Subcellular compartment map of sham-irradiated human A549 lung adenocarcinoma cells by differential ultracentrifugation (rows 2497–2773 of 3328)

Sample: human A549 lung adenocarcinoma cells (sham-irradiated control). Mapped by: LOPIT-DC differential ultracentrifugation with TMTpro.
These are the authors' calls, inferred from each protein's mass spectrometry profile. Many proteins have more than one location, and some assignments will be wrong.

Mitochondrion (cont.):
TIMM29 (Mitochondrial import inner membrane translocase subunit Tim29); TIMM44 (Mitochondrial import inner membrane translocase subunit TIM44); TIMM50 (Mitochondrial import inner membrane translocase subunit TIM50); TIMM8A (Mitochondrial import inner membrane translocase subunit Tim8 A); TIMM8B (Mitochondrial import inner membrane translocase subunit Tim8 B); TIMM9 (Mitochondrial import inner membrane translocase subunit Tim9); TIMMDC1 (Complex I assembly factor TIMMDC1, mitochondrial); TK2 (Thymidine kinase 2, mitochondrial); TMEM11 (Transmembrane protein 11, mitochondrial); TMEM126A (Transmembrane protein 126A).
TMEM160 (Transmembrane protein 160); TMEM223 (Transmembrane protein 223); TMEM70 (Transmembrane protein 70, mitochondrial); TOMM20 (Mitochondrial import receptor subunit TOM20 homolog); TOMM22 (Mitochondrial import receptor subunit TOM22 homolog); TOMM40 (Mitochondrial import receptor subunit TOM40 homolog); TOMM5 (Mitochondrial import receptor subunit TOM5 homolog); TOMM6 (Mitochondrial import receptor subunit TOM6 homolog); TOMM70 (Mitochondrial import receptor subunit TOM70); TRAP1 (Heat shock protein 75 kDa, mitochondrial).
TRIAP1 (TP53-regulated inhibitor of apoptosis 1); TRMT10C (tRNA methyltransferase 10 homolog C); TRMT61B (tRNA (adenine(58)-N(1))-methyltransferase, mitochondrial); TRMU (Mitochondrial tRNA-specific 2-thiouridylase 1); TSFM (Elongation factor Ts, mitochondrial); TSPO (Translocator protein); TST (Thiosulfate sulfurtransferase); TTC19 (Tetratricopeptide repeat protein 19, mitochondrial); TUFM (Elongation factor Tu, mitochondrial); TXN2 (Thioredoxin, mitochondrial).
TXNRD2 (Thioredoxin reductase 2, mitochondrial); UNG (Uracil-DNA glycosylase); UQCC1 (Ubiquinol-cytochrome c reductase complex assembly factor 1); UQCC2 (Ubiquinol-cytochrome c reductase complex assembly factor 2); UQCR10 (Cytochrome b-c1 complex subunit 9); UQCRB (Cytochrome b-c1 complex subunit 7); UQCRC1 (Cytochrome b-c1 complex subunit 1, mitochondrial); UQCRC2 (Cytochrome b-c1 complex subunit 2, mitochondrial); UQCRFS1 (Cytochrome b-c1 complex subunit Rieske, mitochondrial); UQCRH (Cytochrome b-c1 complex subunit 6, mitochondrial).
UQCRQ (Cytochrome b-c1 complex subunit 8); UTRN (Utrophin): annotated in UniProt as postsynaptic cell membrane and cytoplasm; VARS2 (Valine--tRNA ligase, mitochondrial); VDAC1 (Non-selective voltage-gated ion channel VDAC1); VDAC2 (Non-selective voltage-gated ion channel VDAC2); VDAC3 (Non-selective voltage-gated ion channel VDAC3); VWA8 (von Willebrand factor A domain-containing protein 8); WARS2 (Tryptophan--tRNA ligase, mitochondrial); YARS2 (Tyrosine--tRNA ligase, mitochondrial); YBEY (Endoribonuclease YbeY): annotated in UniProt as nucleus.
YME1L1 (ATP-dependent zinc metalloprotease YME1L1); ZNF185 (Zinc finger protein 185): annotated in UniProt as cytoplasm and cytoskeleton.

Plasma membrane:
ABCC2 (ATP-binding cassette sub-family C member 2); ABCG2 (Broad substrate specificity ATP-binding cassette transporter ABCG2); ABHD16A (Phosphatidylserine lipase ABHD16A); ABHD17B (Alpha/beta hydrolase domain-containing protein 17B); ACVR1 (Activin receptor type-1); ADAM10 (Disintegrin and metalloproteinase domain-containing protein 10); ADAM15 (Disintegrin and metalloproteinase domain-containing protein 15); ADAM9 (Disintegrin and metalloproteinase domain-containing protein 9).
ADGRE5 (Adhesion G protein-coupled receptor E5); ADGRG2 (Adhesion G-protein coupled receptor G2); ADGRG6 (Adhesion G-protein coupled receptor G6); ADIPOR1 (Adiponectin receptor protein 1); AFDN (Afadin); AGFG1 (Arf-GAP domain and FG repeat-containing protein 1): annotated in UniProt as nucleus and cytoplasmic vesicle; AGFG2 (Arf-GAP domain and FG repeat-containing protein 2); AGPAT2 (1-acyl-sn-glycerol-3-phosphate acyltransferase beta): annotated in UniProt as endoplasmic reticulum.
AHNAK2 (Protein AHNAK2): annotated in UniProt as nucleus; AIDA (Axin interactor, dorsalization-associated protein); AKAP5 (A-kinase anchor protein 5); ALG11 (GDP-Man:Man(3)GlcNAc(2)-PP-Dol alpha-1,2-mannosyltransferase): annotated in UniProt as endoplasmic reticulum; AMIGO2 (Amphoterin-induced protein 2); ANO6 (Anoctamin-6); ANPEP (Aminopeptidase N); ANTXR1 (Anthrax toxin receptor 1).
ANXA13 (Annexin A13); ANXA2 (Annexin A2); APOL2 (Apolipoprotein L2): annotated in UniProt as cytoplasm; ARL13B (ADP-ribosylation factor-like protein 13B); ARL4C (ADP-ribosylation factor-like protein 4C); ARL6IP5 (PRA1 family protein 3); ARSD (Arylsulfatase D): annotated in UniProt as lysosome; ATL1 (Atlastin-1): annotated in UniProt as endoplasmic reticulum and Golgi.
ATP11C (Phospholipid-transporting ATPase IG); ATP1A1 (Sodium/potassium-transporting ATPase subunit alpha-1); ATP1B1 (Sodium/potassium-transporting ATPase subunit beta-1); ATP1B3 (Sodium/potassium-transporting ATPase subunit beta-3); ATP2A3 (Sarcoplasmic/endoplasmic reticulum calcium ATPase 3): annotated in UniProt as nucleus and endoplasmic reticulum; ATP2B1 (Plasma membrane calcium-transporting ATPase 1); ATP2B2 (Plasma membrane calcium-transporting ATPase 2); ATP6V0A2 (V-type proton ATPase 116 kDa subunit a 2).
ATP6V0D1 (V-type proton ATPase subunit d 1); ATP7A (Copper-transporting ATPase 1); ATP9A (Probable phospholipid-transporting ATPase IIA); ATRN (Attractin); AXL (Tyrosine-protein kinase receptor UFO); BAG2 (BAG family molecular chaperone regulator 2); BASP1 (Brain acid soluble protein 1); BCAM (Basal cell adhesion molecule).
BLOC1S1 (Biogenesis of lysosome-related organelles complex 1 subunit 1): annotated in UniProt as mitochondrion and cytoplasm; BLTP2 (Bridge-like lipid transfer protein family member 2); BNIP1 (Vesicle transport protein SEC20): annotated in UniProt as endoplasmic reticulum and mitochondrion; BSG (Basigin); BST1 (ADP-ribosyl cyclase/cyclic ADP-ribose hydrolase 2); BTN2A1 (Butyrophilin subfamily 2 member A1); C1orf198 (Uncharacterized protein C1orf198): annotated in UniProt as cytoplasm; C1orf21 (Uncharacterized protein C1orf21).
C2orf72 (Uncharacterized protein C2orf72); CA12 (Carbonic anhydrase 12); CACNA2D1 (Voltage-dependent calcium channel subunit alpha-2/delta-1); CALM2 (Calmodulin-2): annotated in UniProt as cytoplasm and cytoskeleton; CAPN5 (Calpain-5); CASKIN2 (Caskin-2): annotated in UniProt as cytoplasm; CCNY (Cyclin-Y); CCNYL1 (Cyclin-Y-like protein 1).
CD109 (CD109 antigen); CD151 (CD151 antigen); CD38 (ADP-ribosyl cyclase/cyclic ADP-ribose hydrolase 1): annotated in UniProt as cell surface and membrane; CD44 (CD44 antigen); CD46 (Membrane cofactor protein): annotated in UniProt as cytoplasmic vesicle and secretory vesicle; CD47 (Leukocyte surface antigen CD47); CD55 (Complement decay-accelerating factor); CD59 (CD59 glycoprotein).
CD99 (CD99 antigen); CD99L2 (CD99 antigen-like protein 2); CDC42EP1 (Cdc42 effector protein 1): annotated in UniProt as endomembrane system and cytoplasm; CDCP1 (CUB domain-containing protein 1); CDH2 (Cadherin-2); CDK16 (Cyclin-dependent kinase 16); CEMIP2 (Cell surface hyaluronidase CEMIP2); CGREF1 (Cell growth regulator with EF hand domain protein 1).
CHMP6 (Charged multivesicular body protein 6): annotated in UniProt as endomembrane system and endosome membrane; CIB1 (Calcium and integrin-binding protein 1); CLDN1 (Claudin-1); CLDND1 (Claudin domain-containing protein 1); CMTM4 (CKLF-like MARVEL transmembrane domain-containing protein 4); CMTM7 (CKLF-like MARVEL transmembrane domain-containing protein 7); CNP (2',3'-cyclic-nucleotide 3'-phosphodiesterase); CNTN1 (Contactin-1).
COMMD10 (COMM domain-containing protein 10): annotated in UniProt as cytoplasm and nucleus; COMMD7 (COMM domain-containing protein 7): annotated in UniProt as cytoplasmic vesicle; COMMD9 (COMM domain-containing protein 9): annotated in UniProt as nucleus and cytoplasmic vesicle; CPD (Carboxypeptidase D); CPM (Carboxypeptidase M); CTDSP1 (Carboxy-terminal domain RNA polymerase II polypeptide A small phosphatase 1): annotated in UniProt as nucleus; CTNNA1 (Catenin alpha-1); CTNNB1 (Catenin beta-1).
CTNND1 (Catenin delta-1); CXADR (Coxsackievirus and adenovirus receptor); CYB5B (Cytochrome b5 type B): annotated in UniProt as mitochondrion; CYSTM1 (Cysteine-rich and transmembrane domain-containing protein 1); DCBLD2 (Discoidin, CUB and LCCL domain-containing protein 2); DCUN1D3 (DCN1-like protein 3); DENND10 (DENN domain-containing protein 10): annotated in UniProt as late endosome; DENND6A (Protein DENND6A): annotated in UniProt as recycling endosome and cytoplasm.
DERL1 (Derlin-1): annotated in UniProt as endoplasmic reticulum; DSG2 (Desmoglein-2); EFR3A (Protein EFR3 homolog A); EGFR (Epidermal growth factor receptor); EHD2 (EH domain-containing protein 2); EMB (Embigin); EPB41L5 (Band 4.1-like protein 5); EPHA2 (Ephrin type-A receptor 2).
EPHB2 (Ephrin type-B receptor 2); EPHB4 (Ephrin type-B receptor 4); EPS8 (Epidermal growth factor receptor kinase substrate 8): annotated in UniProt as cytoplasm and cell cortex; ERBB2 (Receptor tyrosine-protein kinase erbB-2); EREG (Proepiregulin); ERICH5 (Glutamate-rich protein 5); EXOC5 (Exocyst complex component 5): annotated in UniProt as cytoplasm and midbody; EXOC7 (Exocyst complex component 7).
F11R (Junctional adhesion molecule A); FAM171A1 (Protein FAM171A1); FAM234A (Protein FAM234A); FAM241B (Protein FAM241B); FARP1 (FERM, ARHGEF and pleckstrin domain-containing protein 1); FAS (Tumor necrosis factor receptor superfamily member 6); FERMT2 (Fermitin family homolog 2); FMNL2 (Formin-like protein 2): annotated in UniProt as cytoplasm.
FRMD8 (FERM domain-containing protein 8); GABRB3 (Gamma-aminobutyric acid receptor subunit beta-3); GDPD1 (Lysophospholipase D GDPD1): annotated in UniProt as cytoplasm and membrane; GGT1 (Glutathione hydrolase 1 proenzyme); GLIPR2 (Golgi-associated plant pathogenesis-related protein 1): annotated in UniProt as Golgi; GNA11 (Guanine nucleotide-binding protein subunit alpha-11); GNA12 (Guanine nucleotide-binding protein subunit alpha-12); GNA13 (Guanine nucleotide-binding protein subunit alpha-13).
GNAI1 (Guanine nucleotide-binding protein G(i) subunit alpha-1); GNAI2 (Guanine nucleotide-binding protein G(i) subunit alpha-2); GNAI3 (Guanine nucleotide-binding protein G(i) subunit alpha-3); GNAQ (Guanine nucleotide-binding protein G(q) subunit alpha); GNAS (Guanine nucleotide-binding protein G(s) subunit alpha isoforms short); GNB1 (Guanine nucleotide-binding protein G(I)/G(S)/G(T) subunit beta-1); GNB2 (Guanine nucleotide-binding protein G(I)/G(S)/G(T) subunit beta-2); GNB4 (Guanine nucleotide-binding protein subunit beta-4).
GNG10 (Guanine nucleotide-binding protein G(I)/G(S)/G(O) subunit gamma-10); GNG12 (Guanine nucleotide-binding protein G(I)/G(S)/G(O) subunit gamma-12); GNG5 (Guanine nucleotide-binding protein G(I)/G(S)/G(O) subunit gamma-5); GNPTG (N-acetylglucosamine-1-phosphotransferase subunit gamma); GOLGA7 (Golgin subfamily A member 7): annotated in UniProt as Golgi; GOLPH3 (Golgi phosphoprotein 3); GOLPH3L (Golgi phosphoprotein 3-like): annotated in UniProt as Golgi; GPR89B (Golgi pH regulator B): annotated in UniProt as Golgi.
GPRIN1 (G protein-regulated inducer of neurite outgrowth 1); GPRIN2 (G protein-regulated inducer of neurite outgrowth 2); GPRIN3 (G protein-regulated inducer of neurite outgrowth 3); HERC5 (E3 ISG15--protein ligase HERC5): annotated in UniProt as cytoplasm and perinuclear region; HGS (Hepatocyte growth factor-regulated tyrosine kinase substrate): annotated in UniProt as cytoplasm and early endosome membrane; HINT3 (Adenosine 5'-monophosphoramidase HINT3): annotated in UniProt as cytoplasm and nucleus; HLA-A (HLA class I histocompatibility antigen, A alpha chain); HSPG2 (Basement membrane-specific heparan sulfate proteoglycan core protein).
ICAM1 (Intercellular adhesion molecule 1); IGF1R (Insulin-like growth factor 1 receptor); IGFBP3 (Insulin-like growth factor-binding protein 3); IGFBP6 (Insulin-like growth factor-binding protein 6); IGSF3 (Immunoglobulin superfamily member 3); IL6ST (Interleukin-6 receptor subunit beta); ILK (Scaffold protein ILK); ITGA2 (Integrin alpha-2).
ITGA3 (Integrin alpha-3); ITGA5 (Integrin alpha-5); ITGA6 (Integrin alpha-6); ITGAV (Integrin alpha-V); ITGB1 (Integrin beta-1); ITGB3 (Integrin beta-3); ITGB4 (Integrin beta-4); ITGB5 (Integrin beta-5).
ITPR1 (Inositol 1,4,5-trisphosphate-gated calcium channel ITPR1): annotated in UniProt as endoplasmic reticulum and cytoplasmic vesicle; JAK1 (Tyrosine-protein kinase JAK1): annotated in UniProt as endomembrane system; JUP (Junction plakoglobin); KDSR (3-ketodihydrosphingosine reductase): annotated in UniProt as endoplasmic reticulum; KIAA0319L (Dyslexia-associated protein KIAA0319-like protein); KIRREL1 (Kin of IRRE-like protein 1); KRAS (GTPase KRas); LDLRAP1 (Low density lipoprotein receptor adapter protein 1): annotated in UniProt as cytoplasm.
LGALS3 (Galectin-3); LGALS8 (Galectin-8): annotated in UniProt as cytoplasmic vesicle and cytoplasm; LLGL2 (LLGL scribble cell polarity complex component 2): annotated in UniProt as cytoplasm; LOXL2 (Lysyl oxidase homolog 2); LRRC1 (Leucine-rich repeat-containing protein 1): annotated in UniProt as cytoplasm and membrane; LRRC57 (Leucine-rich repeat-containing protein 57); LSAMP (Limbic system-associated membrane protein); LSG1 (Large subunit GTPase 1 homolog): annotated in UniProt as cytoplasm and endoplasmic reticulum.
LTBP1 (Latent-transforming growth factor beta-binding protein 1); LTBP3 (Latent-transforming growth factor beta-binding protein 3); LTBR (Tumor necrosis factor receptor superfamily member 3); LYN (Tyrosine-protein kinase Lyn); MARCKS (Myristoylated alanine-rich C-kinase substrate); MARVELD1 (MARVEL domain-containing protein 1); MBP (Myelin basic protein): annotated in UniProt as myelin membrane and nucleus; MCAM (Cell surface glycoprotein MUC18).
MCFD2 (Multiple coagulation factor deficiency protein 2): annotated in UniProt as endoplasmic reticulum and Golgi; MEAK7 (MTOR-associated protein MEAK7); MEGF9 (Multiple epidermal growth factor-like domains protein 9); MELTF (Melanotransferrin); MET (Hepatocyte growth factor receptor); MFAP3 (Microfibril-associated glycoprotein 3); MGRN1 (E3 ubiquitin-protein ligase MGRN1); MPZL1 (Myelin protein zero-like protein 1).
MVB12B (Multivesicular body subunit 12B): annotated in UniProt as endosome and late endosome membrane; MYADM (Myeloid-associated differentiation marker); MYO1C (Unconventional myosin-Ic): annotated in UniProt as cytoplasm and nucleus; MYO1E (Unconventional myosin-Ie); NAGPA (N-acetylglucosamine-1-phosphodiester alpha-N-acetylglucosaminidase): annotated in UniProt as Golgi; NCS1 (Neuronal calcium sensor 1); NECTIN2 (Nectin-2); NECTIN3 (Nectin-3).
NEO1 (Neogenin); NEU3 (Sialidase-3); NF2 (Merlin): annotated in UniProt as cell projection and filopodium membrane; NPTN (Neuroplastin); NRAS (GTPase NRas); NRCAM (Neuronal cell adhesion molecule); NT5E (5'-nucleotidase); NTN4 (Netrin-4).
NTRK3 (NT-3 growth factor receptor).